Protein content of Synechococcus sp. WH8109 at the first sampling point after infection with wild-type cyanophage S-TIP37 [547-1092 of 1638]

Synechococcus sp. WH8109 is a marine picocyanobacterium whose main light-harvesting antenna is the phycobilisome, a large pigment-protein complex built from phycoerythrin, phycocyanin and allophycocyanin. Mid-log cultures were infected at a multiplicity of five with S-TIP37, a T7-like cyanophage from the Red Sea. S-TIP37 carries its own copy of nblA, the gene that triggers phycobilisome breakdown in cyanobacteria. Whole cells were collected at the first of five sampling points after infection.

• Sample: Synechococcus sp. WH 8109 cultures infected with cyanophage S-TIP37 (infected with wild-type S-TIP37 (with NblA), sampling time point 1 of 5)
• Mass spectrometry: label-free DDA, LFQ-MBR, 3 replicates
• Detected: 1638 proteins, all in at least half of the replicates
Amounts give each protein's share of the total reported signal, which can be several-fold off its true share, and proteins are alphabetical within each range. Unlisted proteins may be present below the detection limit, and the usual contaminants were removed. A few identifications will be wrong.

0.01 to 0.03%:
• Acyl carrier protein (acpP)
• Alanine--tRNA ligase (alaS)
• Alanine dehydrogenase (ald)
• Adenine phosphoribosyltransferase (apt)
• Transcriptional regulator, araC family domain protein (araC)
• Acetylglutamate kinase (argB)
• Argininosuccinate lyase (argH)
• Arginine--tRNA ligase (argS)
• 3-dehydroquinate synthase (aroB)
• Chorismate synthase (aroC)
• Shikimate kinase (aroK)
• 3-dehydroquinate dehydratase (aroQ)
• Aminotransferase (aspC)
• Adenosylmethionine-8-amino-7-oxononanoate aminotransferase (bioA)
• Cobyrinic acid a,c-diamide synthase (cbiA)
• Precorrin-2 C20-methyltransferase (cbiL)
• Light-independent protochlorophyllide reductase subunit B (chlB)
• Mg-protoporphyrin IX chelatase (chlD)
• magnesium chelatase (chlH)
• clpB
• Chaperone protein ClpB (clpB1)
• Cobyric acid synthase (cobB)
• Precorrin-4 C11-methyltransferase (cobM)
• Cob(I)alamin adenosyltransferase (cobO)
• cpcL
• Lycopene cyclase, beta and epsilon (crtL)
• 9,9'-di-cis-zeta-carotene desaturase (crtQ)
• UTP--glucose-1-phosphate uridylyltransferase (cugP)
• Cyanate hydratase (cynS)
• CysQ protein-like protein (cysQ)
• D-alanine--D-alanine ligase (ddlB)
• PDZ/DHR/GLGF protein (degP)
• der
• Chromosomal replication initiator protein DnaA (dnaA)
• Replicative DNA helicase (dnaB)
• Chaperone protein DnaJ (dnaJ)
• drrA
• Beta-ketoacyl-[acyl-carrier-protein] synthase III (fabH)
• Methionyl-tRNA formyltransferase (fmt)
• Dihydropteroate synthase (folP)
• Signal recognition particle receptor FtsY (ftsY)
• Fumarate hydratase class II (fumC)
• UDP-glucose 4-epimerase (galE)
• Glyceraldehyde-3-phosphate dehydrogenase (gap3)
• Ribosomal RNA small subunit methyltransferase G (gidB)
• Glycogen synthase (glgA)
• Guanylate kinase (gmk)
• Transcriptional regulator, GntR family (gntR)
• Glutathione synthetase (gshB)
• Putative glutathione reductase (NADPH) (gshR)
• Ham1 protein-like protein (ham1)
• Imidazoleglycerol-phosphate dehydratase (hisB)
• Aminotransferase (hisC)
• ATP phosphoribosyltransferase (hisG)
• Histidine biosynthesis bifunctional protein HisIE (hisI)
• Histidine--tRNA ligase (hisS)
• ATP phosphoribosyltransferase regulatory subunit (hisZ)
• Putative high light inducible protein (hli8)
• 33 kDa chaperonin (hslO)
• L-threonine dehydratase (ilvA)
• Translation initiation factor IF-1 (infA)
• 2-C-methyl-D-erythritol 4-phosphate cytidylyltransferase (ispD)
• Circadian clock oscillator protein KaiB (kaiB)
• GTP-binding protein LepA (lepA)
• Lipoyl synthase (lipA)
• Lipid-A-disaccharide synthase (lpxB)
• aspartate kinase (lysC)
• Peptidoglycan-binding LysM (lysM)
• Lysine--tRNA ligase (lysS)
• 4-hydroxy-3-methylbut-2-enyl diphosphate reductase (lytB)
• 4-alpha-glucanotransferase (malQ)
• mannose-1-phosphate guanylyltransferase (manC)
• MazG family protein (mazG)
• Homoserine O-acetyltransferase (metA)
• Methionine--tRNA ligase (metG)
• Transcription-repair-coupling factor (mfd)
• tRNA-2-methylthio-N(6)-dimethylallyladenosine synthase (miaB)
• Molybdenum cofactor biosynthesis protein B (moaB1)
• Molybdopterin molybdenumtransferase (moeA)
• PBS lyase HEAT-like repeat protein (mpeU)
• Probable malate:quinone oxidoreductase (mqo)
• Mini-ribonuclease 3 (mrnC)
• Peptide methionine sulfoxide reductase MsrA (msrA)
• S-methyl-5'-thioadenosine phosphorylase (mtaP)
• N-acetylmuramic acid 6-phosphate etherase (murQ)
• L-aspartate oxidase (nadB)
• NAD kinase (nadK)
• N-acylglucosamine-6-phosphate 2-epimerase (nanE)
• NAD(P)H-quinone oxidoreductase subunit H (ndhH)
• NAD(P)H-quinone oxidoreductase subunit I (ndhI)
• NAD(P)H-quinone oxidoreductase subunit J (ndhJ)
• UDP-N-acetylglucosamine 2-epimerase (non-hydrolyzing) (nfrC)
• Ribonucleotide reductase class II (nrd)
• Transcriptional repressor NrdR (nrdR)
• Transcriptional regulator, Crp/Fnr family (ntcA)
• 3-methyl-2-oxobutanoate hydroxymethyltransferase (panB)
• Bifunctional pantoate ligase/cytidylate kinase (panC)
• DNA 3'-5' helicase (pcrA)
• 15,16-dihydrobiliverdin:ferredoxin oxidoreductase (pebA)
• Ferredoxin (petF)
• phosphoglucomutase (alpha-D-glucose-1,6-bisphosphate-dependent) (pgm)
• Two component transcriptional regulator, winged helix family (phoB)
• PhoH-like protein (phoH)
• 2OG-Fe(II) oxygenase superfamily enzyme (piuC)
• 1-acyl-sn-glycerol-3-phosphate acyltransferase (plsC)
• Phosphate acyltransferase (plsX)
• DNA polymerase I (polA)
• Phosphoenolpyruvate carboxylase (ppc)
• Peptide chain release factor 3 (prfC)
• Pyrroline-5-carboxylate reductase (proC)
• Photosystem I reaction center subunit XI (psaL)
• Photosystem II lipoprotein Psb27 (psb27)
• Peptidyl-tRNA hydrolase (pth)
• Amidophosphoribosyltransferase (purF)
• Phosphoribosylformylglycinamidine synthase subunit PurL (purL)
• Phosphoribosylglycinamide formyltransferase (purN)
• Phosphoribosylformylglycinamidine synthase subunit PurQ (purQ)
• Aspartate carbamoyltransferase (pyrB)
• Dihydroorotate dehydrogenase (quinone) (pyrD)
• 7-carboxy-7-deazaguanine synthase (queE)
• Putative Rubisco transcriptional regulator (rbcR)
• Ribosome biogenesis GTPase A (rbgA)
• dTDP-glucose 4,6-dehydratase (rfbB)
• dTDP-4-dehydrorhamnose 3,5-epimerase (rfbC)
• Riboflavin biosynthesis protein RibBA (ribA)
• Riboflavin biosynthesis protein RibD (ribD)
• Ribosome maturation factor RimP (rimP)
• Probable dual-specificity RNA methyltransferase RlmN (rlmN)
• Ribonuclease HII (rnhB)
• Two component transcriptional regulator, winged helix family (rpaA)
• Ribonuclease PH (rph)
• Ribosomal silencing factor RsfS (rsfS)
• Ribosomal RNA small subunit methyltransferase A (rsmA)
• Ribosomal RNA small subunit methyltransferase H (rsmH)
• Sugar fermentation stimulation protein homolog (sfsA)
• Metal dependent phosphohydrolase (spoT)
• Signal peptide peptidase SppA, 36K type (sppA)
• Primase/helicase (STIP37_16)
• Phosphoribosyl-ATP pyrophosphohydrolase (STIP37_19)
• Uncharacterized protein (STIP37_28)
• Internal virion protein (STIP37_36)
• Uncharacterized protein (STIP37_6)
• FeS assembly protein SufB (sufB)
• 5'-nucleotidase SurE (surE)
• RNA metabolism-related protein (Syncc8109_0003)
• TPR repeat protein (Syncc8109_0007)
• peptide-methionine (R)-S-oxide reductase (Syncc8109_0017)
• Penicillin amidase (Syncc8109_0043)
• Uncharacterized protein (Syncc8109_0047)
• Uncharacterized protein (Syncc8109_0054)
• Uncharacterized protein (Syncc8109_0061)
• Uncharacterized protein (Syncc8109_0105)
• Probable transcriptional regulator ycf27 (Syncc8109_0132)
• Uncharacterized protein (Syncc8109_0142)
• Uncharacterized protein (Syncc8109_0160)
• AB hydrolase-1 domain-containing protein (Syncc8109_0164)
• Putative nucleotide sugar epimerase (Syncc8109_0189)
• NUDIX hydrolase (Syncc8109_0204)
• Deoxyribodipyrimidine photolyase (Syncc8109_0205)
• tRNA-modifying protein (Syncc8109_0225)
• Putative phosphorylase kinase (Syncc8109_0232)
• Histidine kinase (Syncc8109_0237)
• DUF3155 domain-containing protein (Syncc8109_0238)
• Pentapeptide repeat protein (Syncc8109_0257)
• Uncharacterized protein (Syncc8109_0266)
• Creatininase (Syncc8109_0289)
• DUF2555 domain-containing protein (Syncc8109_0301)
• Peptidase S16, lon-like protein (Syncc8109_0323)
• Proline-rich region (Syncc8109_0336)
• Prephenate dehydrogenase (Syncc8109_0393)
• Cob(I)yrinic acid a,c-diamide adenosyltransferase (Syncc8109_0403)
• Protein tyrosine phosphatase (Syncc8109_0434)
• Uncharacterized protein (Syncc8109_0447)
• Uncharacterized protein (Syncc8109_0473)
• Putative ferredoxin (2Fe-2S) (Syncc8109_0505)
• L-threonylcarbamoyladenylate synthase (Syncc8109_0516)
• Metal dependent phosphohydrolase (Syncc8109_0523)
• Syncc8109_0566
• Band 7 protein (Syncc8109_0574)
• DUF3288 domain-containing protein (Syncc8109_0585)
• Metal-binding protein (Syncc8109_0635)
• YdbS-like PH domain-containing protein (Syncc8109_0637)
• BFN domain-containing protein (Syncc8109_0661)
• UDP-glycosyltransferase/glycogen phosphorylase (Syncc8109_0677)
• Transcriptional regulator, XRE family (Syncc8109_0682)
• DRTGG domain-containing protein (Syncc8109_0714)
• Putative nickel insertion protein (Syncc8109_0732)
• CobW C-terminal domain-containing protein (Syncc8109_0738)
• Resolvase (Syncc8109_0763)
• Arsenate reductase (Syncc8109_0767)
• Signal peptidase I (Syncc8109_0769)
• Putative dihydroorotase (Syncc8109_0770)
• Cyclic nucleotide-binding domain (CNMP-BD) protein (Syncc8109_0776)
• CopG-like ribbon-helix-helix domain-containing protein (Syncc8109_0779)
• F420-0:Gamma-glutamyl ligase (Syncc8109_0808)
• DUF3727 domain-containing protein (Syncc8109_0811)
• HAD-superfamily phosphatase subfamily IIIA (Syncc8109_0812)
• Putative oxidoreductase (Syncc8109_0823)
• Tat pathway signal protein (Syncc8109_0830)
• Uncharacterized protein (Syncc8109_0836)
• Thylakoid membrane protein (Syncc8109_0865)
• Uncharacterized protein (Syncc8109_0903)
• Nif11 domain-containing protein (Syncc8109_0944)
• Nif11 domain-containing protein (Syncc8109_0972)
• Putative Na+/H+ antiporter, CPA2 family (Syncc8109_0985)
• Putative kinase (Syncc8109_1007)
• Cell envelope-related function transcriptional attenuator common domain protein (Syncc8109_1015)
• Phosphoglycerate mutase family protein (Syncc8109_1041)
• Uncharacterized protein (Syncc8109_1044)
• Lipoprotein (Syncc8109_1069)
• Uncharacterized protein (Syncc8109_1116)
• RNA-binding protein (Syncc8109_1142)
• Uncharacterized protein (Syncc8109_1178)
• Clp protease adaptor (Syncc8109_1232)
• PDZ/DHR/GLGF protein (Syncc8109_1279)
• DUF1995 domain-containing protein (Syncc8109_1289)
• Uncharacterized protein (Syncc8109_1296)
• DUF4090 domain-containing protein (Syncc8109_1304)
• Sigma factor SigF (Syncc8109_1314)
• Co-chaperone DjlA N-terminal domain-containing protein (Syncc8109_1331)
• Carboxyl-terminal protease (Syncc8109_1389)
• Phosphonate-binding periplasmic protein (Syncc8109_1394)
• DUF3531 domain-containing protein (Syncc8109_1404)
• Chemotaxis protein (Syncc8109_1430)
• D-alanyl-D-alanine dipeptidase (Syncc8109_1454)
• Syncc8109_1461
• Activator of the histidine kinase NblS (Syncc8109_1467)
• Copper-binding protein (Syncc8109_1477)
• Uncharacterized protein (Syncc8109_1479)
• Rhodanese-like protein (Syncc8109_1482)
• Uncharacterized protein (Syncc8109_1515)
• Uncharacterized protein (Syncc8109_1519)
• Phosphate-binding protein (Syncc8109_1542)
• Alpha/beta hydrolase (Syncc8109_1548)
• HAD-superfamily hydrolase subfamily IA, variant 3 (Syncc8109_1550)
• Trans-hexaprenyltranstransferase (Syncc8109_1551)
• Putative transcriptional regulator (Syncc8109_1639)
• Glucokinase (Syncc8109_1658)
• Uncharacterized protein (Syncc8109_1667)
• Putative type II alternative RNA polymerase sigma factor (Syncc8109_1688)
• Putative sulfate transporter (Syncc8109_1704)
• ParB-like nuclease (Syncc8109_1711)
• Uncharacterized protein (Syncc8109_1731)
• DUF3122 domain-containing protein (Syncc8109_1820)
• FAD-binding PCMH-type domain-containing protein (Syncc8109_1870)
• peptidoglycan glycosyltransferase (Syncc8109_1905)
• GAF domain-containing protein (Syncc8109_1918)
• Uncharacterized protein (Syncc8109_1930)
• Winged helix-turn-helix DNA-binding domain-containing protein (Syncc8109_1939)
• 4a-hydroxytetrahydrobiopterin dehydratase (Syncc8109_1944)
• Putative carboxysome peptide B (Syncc8109_1949)
• BMC circularly permuted domain-containing protein (Syncc8109_1958)
• Putative short-chain dehydrogenase (Syncc8109_1973)
• Aldehyde decarbonylase (Syncc8109_1976)
• Uncharacterized protein (Syncc8109_2001)
• DUF3598 domain-containing protein (Syncc8109_2008)
• Glycoside hydrolase family 57 (Syncc8109_2035)
• Cyanobacterial aminoacyl-tRNA synthetase CAAD domain-containing protein (Syncc8109_2038)
• DUF3370 domain-containing protein (Syncc8109_2046)
• Arsenite methyltransferase (Syncc8109_2086)
• Pyridoxal phosphate homeostasis protein (Syncc8109_2117)
• Uncharacterized protein (Syncc8109_2197)
• Uncharacterized protein (Syncc8109_2198)
• DUF4278 domain-containing protein (Syncc8109_2200)
• Uncharacterized protein (Syncc8109_2228)
• Methyltransferase type 12 domain-containing protein (Syncc8109_2276)
• DUF2808 domain-containing protein (Syncc8109_2293)
• Putative methyltransferase type 11 (Syncc8109_2302)
• Band 7 protein (Syncc8109_2307)
• Uncharacterized protein (Syncc8109_2320)
• cysteine desulfurase (Syncc8109_2363)
• Uncharacterized protein (Syncc8109_2369)
• DUF1400 domain-containing protein (Syncc8109_2386)
• Putative NADH dehydrogenase, transport associated (Syncc8109_2392)
• DUF4346 domain-containing protein (Syncc8109_2439)
• 6-carboxy-5,6,7,8-tetrahydropterin synthase (Syncc8109_2442)
• DUF6816 domain-containing protein (Syncc8109_2445)
• Glycosyltransferase 2-like domain-containing protein (Syncc8109_2456)
• DUF3172 domain-containing protein (Syncc8109_2506)
• 1,4-dihydroxy-2-naphthoyl-CoA hydrolase (Syncc8109_2544)
• Beta-lactamase superfamily domain protein (Syncc8109_2557)
• Proline-rich region (Syncc8109_2589)
• DEAD/DEAH box helicase-like protein (Syncc8109_2601)
• SWIM-type domain-containing protein (Syncc8109_2602)
• Pirin-like protein (Syncc8109_2612)
• Uncharacterized protein (Syncc8109_2624)
• Short-chain dehydrogenase/reductase (SDR) superfamily (Syncc8109_2639)
• Metallo-hydrolase/oxidoreductase (Syncc8109_2641)
• Transglutaminase-like protein (Syncc8109_2700)
• Formate and nitrite transporter (Syncc8109_2725)
• Anthranilate phosphoribosyltransferase (Syncc8109_2730)
• Sec-independent protein translocase protein TatA (tatA)
• Thiamine-phosphate synthase (thiE)
• FAD-dependent thymidylate synthase (thyX)
• tRNA (guanine-N(7)-)-methyltransferase (trmB)
• Multifunctional fusion protein (trmD)
• Tryptophan synthase alpha chain (trpA)
• Anthranilate phosphoribosyltransferase (trpD)
• Anthranilate synthase (trpE)
• chorismate mutase (tyrA)
• Tyrosine--tRNA ligase (tyrS)
• UDP-glucose 6-dehydrogenase (ugd)
• Urease accessory protein UreE (ureE)
• Valine--tRNA ligase (valS)

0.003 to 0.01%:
• Alanine racemase (alr)
• Arginine biosynthesis bifunctional protein ArgJ (argJ)
• Shikimate dehydrogenase (NADP(+)) (aroE)
• Biotin synthase (BioB)
• cbbX
• Phosphopantetheine adenylyltransferase (coaD)
• Dephospho-CoA kinase (coaE)
• Precorrin-3B C17-methyltransferase (cobJ)
• prolycopene isomerase (crtH)
• Putative CsgA C-factor signaling protein (csgA)
• DNA polymerase III subunit alpha (dnaE)
• Heat shock protein DnaJ-like protein (dnaJ3)
• Putative DNA polymerase III, epsilon subunit (dnaQ)
• DNA polymerase III subunit gamma/tau (dnaX)
• 7-cyano-7-deazaguanine synthase (exsB)
• Putative glycolate oxidase subunit GlcD (glcD)
• Putative glycolate oxidase subunit GlcE (glcE)
• glnQ
• Glycine--tRNA ligase alpha subunit (glyQ)
• Imidazole glycerol phosphate synthase subunit HisF (hisF)
• Extracellular solute-binding protein, family 3 (hisJ)
• hli3
• DNA polymerase III, delta prime subunit (holB)
• Isoleucine--tRNA ligase (ileS)
• 4-diphosphocytidyl-2-C-methyl-D-erythritol kinase (ispE)
• LexA repressor (lexA)
• DNA ligase (ligA)
• UDP-3-O-acyl-N-acetylglucosamine deacetylase (lpxC)
• 1,4-dihydroxy-2-naphthoyl-CoA synthase (menB)
• Cystathionine gamma-synthase (metB)
• Putative cystathionine gamma-synthase (metC)
• Methionine synthase (metH)
• Putative 2-hydroxy-6-oxohepta-2,4-dienoate hydrolase (mhpC)
• tRNA-specific 2-thiouridylase MnmA (mnmA)
• Methylthioribulose-1-phosphate dehydratase (mtnB)
• UDP-N-acetylmuramate--L-alanine ligase (murC)
• Endonuclease MutS2 (mutS2)
• NUDIX hydrolase family protein (mutT)
• Quinolinate synthase (nadA)
• nicotinate-nucleotide diphosphorylase (carboxylating) (nadC)
• CURATED: Phycobilisome degradation protein NblA6 (nblA6)
• obg
• 4-hydroxythreonine-4-phosphate dehydrogenase (pdxA)
• Prephenate dehydratase (pheA)
• inorganic diphosphatase (ppa)
• Putative Zn-dependent peptidase (pqqL)
• Peptide chain release factor 1 (prfA)
• Glutamate 5-kinase (proB)
• Photosystem II CP43 reaction center protein (psbC)
• Photosystem II D2 protein (psbD1)
• Photosystem II reaction center protein J (psbJ)
• N5-carboxyaminoimidazole ribonucleotide synthase (purK)
• Formate-dependent phosphoribosylglycinamide formyltransferase (purT)
• Orotidine 5'-phosphate decarboxylase (pyrF)
• RNA-binding region RNP-1 (RNA recognition motif) (rbpD)
• Putative exodeoxyribonuclease V, alpha subunit RecD (recD)
• Single-stranded-DNA-specific exonuclease RecJ (recJ)
• dTDP-4-dehydrorhamnose reductase (rfbD)
• Riboflavin biosynthesis protein (ribF)
• Ribosome maturation factor RimM (rimM)
• Ribosomal protein uS12 methylthiotransferase RimO (rimO)
• Ribosomal RNA large subunit methyltransferase H (rlmH)
• Pseudouridine synthase (rluD)
• Glucose-1-phosphate thymidylyltransferase (rmlA)
• Ribonuclease 3 (rnc)
• Ribonuclease Z (rnz)
• Large ribosomal subunit protein bL36 (rpmJ)
• Pseudouridine synthase (rsuA)
• Putative rubredoxin (rub)
• RNA methyltransferase, TrmA family (rumA)
• Holliday junction branch migration complex subunit RuvB (ruvB)
• Chromosome partition protein Smc (smc)
• Superoxide dismutase (Cu-Zn) (sodC)
• Biosynthetic arginine decarboxylase (speA)
• Polyamine aminopropyltransferase (speE)
• WH2 domain-containing protein (STIP37_23)
• Head to tail connector (STIP37_24)
• Capsid assembly protein (STIP37_25)
• Uncharacterized protein (STIP37_31)
• Internal virion protein (STIP37_37)
• Internal core protein (STIP37_38)
• Tail fiber-like protein (STIP37_39)
• Putative SufE protein (sufE)
• NAD-dependent epimerase/dehydratase domain-containing protein (Syncc8109_0037)
• Uncharacterized protein (Syncc8109_0053)
• DNA polymerase III subunit delta (Syncc8109_0079)
• N-acetyltransferase domain-containing protein (Syncc8109_0086)
• Putative fructokinase (Syncc8109_0123)
• Peptidase M20D, amidohydrolase (Syncc8109_0143)
• DUF3188 domain-containing protein (Syncc8109_0144)
• Spore coat protein CotB (Syncc8109_0145)
• Galactose mutarotase (Syncc8109_0165)
• Glycolate oxidase iron-sulfur subunit (Syncc8109_0168)
• UDP-glucuronate decarboxylase (Syncc8109_0187)
• Syncc8109_0200
• dITP/XTP pyrophosphatase (Syncc8109_0222)
• Cytochrome c oxidase subunit Va (Syncc8109_0247)
• Organic solvent tolerance protein OstA (Syncc8109_0258)
• Putative soluble lytic transglycosylase (Syncc8109_0275)
• Uncharacterized protein (Syncc8109_0283)
• Uncharacterized protein (Syncc8109_0303)
• Clp protease adaptor (Syncc8109_0315)
• Putative sterol-C-methyltransferase (Syncc8109_0322)
• Phosphodiester glycosidase domain-containing protein (Syncc8109_0330)
• Putative RND family multidrug efflux transporter (Syncc8109_0341)
• Beta-lactamase class A catalytic domain-containing protein (Syncc8109_0347)
• Syncc8109_0385
• DUF2839 domain-containing protein (Syncc8109_0391)
• Rhodanese-like protein (Syncc8109_0401)
• Asparagine synthetase domain-containing protein (Syncc8109_0404)
• Histidine kinase (Syncc8109_0413)
• N-acetylmuramoyl-L-alanine amidase (Syncc8109_0417)
• Nif11 domain-containing protein (Syncc8109_0465)
• Uncharacterized protein (Syncc8109_0476)
• Uncharacterized protein (Syncc8109_0481)
• HAD-superfamily hydrolase subfamily IA, variant 3 (Syncc8109_0500)
• Uncharacterized protein (Syncc8109_0541)
• Aldehyde dehydrogenase (Syncc8109_0544)
• ATP:glycerol 3-phosphotransferase (Syncc8109_0550)
• Putative ring-cleaving dioxygenase (Syncc8109_0560)
• Putative glutathione S-transferase (Syncc8109_0568)
• Probable aspartoacylase (Syncc8109_0569)
• Uncharacterized protein (Syncc8109_0578)
• Uncharacterized protein (Syncc8109_0583)
• Uncharacterized protein (Syncc8109_0587)
• Aminotransferase (Syncc8109_0649)
• Syncc8109_0653
• Translation initiation factor IF-2 (Syncc8109_0656)
• Twin-arginine translocation pathway signal (Syncc8109_0659)
• Riboflavin synthase (Syncc8109_0662)
• Uncharacterized protein (Syncc8109_0671)
• Uncharacterized protein (Syncc8109_0718)
• Putative phosphoribosyltransferase family protein (Syncc8109_0719)
• Exodeoxyribonuclease III (Syncc8109_0726)
• Metal-dependent carboxypeptidase (Syncc8109_0743)
• Uncharacterized protein (Syncc8109_0747)
• Proline-rich region (Syncc8109_0784)
• N-acetyltransferase domain-containing protein (Syncc8109_0809)
• Pollen allergen (Syncc8109_0822)
• DUF3038 domain-containing protein (Syncc8109_0841)
• Putative oxidoreductase (Syncc8109_0870)
• Uncharacterized protein (Syncc8109_0894)
• NTP pyrophosphohydrolase MazG putative catalytic core domain-containing protein (Syncc8109_0908)
• YkuD domain-containing protein (Syncc8109_0910)
• Uncharacterized protein (Syncc8109_0916)
• MFS transporter (Syncc8109_0936)
• Glutaredoxin (Syncc8109_0966)
• Divinyl chlorophyllide a 8-vinyl-reductase, chloroplastic (Syncc8109_1014)
• Uncharacterized protein (Syncc8109_1016)
• CYTH domain-containing protein (Syncc8109_1037)
• Syncc8109_1100
• Uncharacterized protein (Syncc8109_1117)
• Uncharacterized protein (Syncc8109_1130)
• C-type lysozyme inhibitor domain-containing protein (Syncc8109_1157)
• Syncc8109_1174
• Methyltransferase type 11 domain-containing protein (Syncc8109_1186)
• Esterase/lipase/thioesterase family active site protein (Syncc8109_1188)
• Uncharacterized protein (Syncc8109_1227)
• Uncharacterized protein (Syncc8109_1231)
• Syncc8109_1252
• Inositol-1-monophosphatase (Syncc8109_1262)
• DUF3110 domain-containing protein (Syncc8109_1270)
• Uncharacterized protein (Syncc8109_1290)
• Putative ATP adenylyltransferase (Syncc8109_1310)
• Uncharacterized protein (Syncc8109_1364)
• NADH:ubiquinone oxidoreductase intermediate-associated protein 30 domain-containing protein (Syncc8109_1433)
• Organic solvent tolerance-like N-terminal domain-containing protein (Syncc8109_1445)
• Putative anti-sigma regulatory factor (Serine/threonine protein kinase) (Syncc8109_1480)
• N-acetylmuramoyl-L-alanine amidase (Syncc8109_1553)
• Zeta-carotene desaturase-like protein (Syncc8109_1580)
• Short-chain dehydrogenase/reductase (SDR) superfamily (Syncc8109_1592)
• Glycoside hydrolase family 57 N-terminal domain-containing protein (Syncc8109_1602)
• Early protein (E6) (Syncc8109_1615)
• CP12 domain-containing protein (Syncc8109_1628)
• Uncharacterized protein (Syncc8109_1636)
• DUF4332 domain-containing protein (Syncc8109_1668)
• Acyl esterase (Syncc8109_1670)
• Glycosyltransferase (Syncc8109_1714)
• Uncharacterized protein (Syncc8109_1741)
• DUF4278 domain-containing protein (Syncc8109_1751)
• Uncharacterized protein (Syncc8109_1793)
• Uncharacterized protein (Syncc8109_1823)
• Two component transcriptional regulator, winged helix family (Syncc8109_1827)
• DUF1517 domain-containing protein (Syncc8109_1836)
• Uncharacterized protein (Syncc8109_1843)
• Pentapeptide repeat protein (Syncc8109_1869)
• DUF4359 domain-containing protein (Syncc8109_1872)
• Uncharacterized protein (Syncc8109_1878)
• Nucleotide binding protein, PINc (Syncc8109_1886)
• Putative glycosyltransferase (Syncc8109_1892)
• 16S rRNA (cytosine(967)-C(5))-methyltransferase (Syncc8109_1906)
• Uncharacterized protein (Syncc8109_1909)
• Uncharacterized protein (Syncc8109_1919)
• Putative L-cysteine/cystine lyase (Syncc8109_1932)
• 2Fe-2S ferredoxin-type domain-containing protein (Syncc8109_1941)
• Putative carboxysome peptide A (Syncc8109_1950)
• Nuclease (Syncc8109_1984)
• Putative methyltransferase (Syncc8109_1988)
• Putative cAMP phosphodiesterases class-II (Syncc8109_2007)
• Secretion protein HlyD (Syncc8109_2064)
• Ferredoxin (Syncc8109_2070)
• DUF1823 domain-containing protein (Syncc8109_2123)
• Syncc8109_2147
• Metallo-beta-lactamase domain-containing protein (Syncc8109_2180)
• DUF1825 domain-containing protein (Syncc8109_2191)
• SAM-dependent methyltransferase (Syncc8109_2219)
• Probable transcriptional regulatory protein Syncc8109_2221 (Syncc8109_2221)
• Nif11 domain-containing protein (Syncc8109_2222)
• RNA-binding S4 (Syncc8109_2233)
• Lipoprotein (Syncc8109_2324)
• DUF883 domain-containing protein (Syncc8109_2338)
• Uncharacterized protein (Syncc8109_2362)
• Uncharacterized protein (Syncc8109_2377)
• Type III pantothenate kinase (Syncc8109_2390)
• Syncc8109_2402
• Inositol monophosphate family protein (Syncc8109_2424)
• Coenzyme Q-binding protein COQ10 START domain-containing protein (Syncc8109_2459)
• Heat shock protein DnaJ-like protein (Syncc8109_2469)
• Syncc8109_2484
• Iron-sulfur protein Ycf34 (Syncc8109_2500)
• CYTH domain-containing protein (Syncc8109_2517)
• DUF3352 domain-containing protein (Syncc8109_2525)
• Uncharacterized protein (Syncc8109_2570)
• Chorismate lyase (Syncc8109_2623)
• Viral RNA helicase/ superfamily I (Syncc8109_2625)
• DUF4878 domain-containing protein (Syncc8109_2628)
• Protein phosphatase (Syncc8109_2637)
• Putative ferric uptake regulator, FUR family (Syncc8109_2640)
• Agmatinase, putative (Syncc8109_2656)
• Glutamine amidotransferase class-I (Syncc8109_2688)
• Nitrate reductase associated protein (Syncc8109_2708)
• Radical SAM core domain-containing protein (Syncc8109_2739)
• Thiamine-monophosphate kinase (thiL)
• Alpha amylase, catalytic subdomain protein (treX)
• Methylenetetrahydrofolate--tRNA-(uracil-5-)-methyltransferase TrmFO (trmFO)
• Indole-3-glycerol phosphate synthase (trpC)
• tRNA pseudouridine synthase B (truB)
• Urease subunit gamma (ureA)
• Urease accessory protein UreG (ureG)
• Photosystem II assembly lipoprotein Ycf48 (ycf48)
• HAD-superfamily hydrolase YedP (yedP)
• yrvN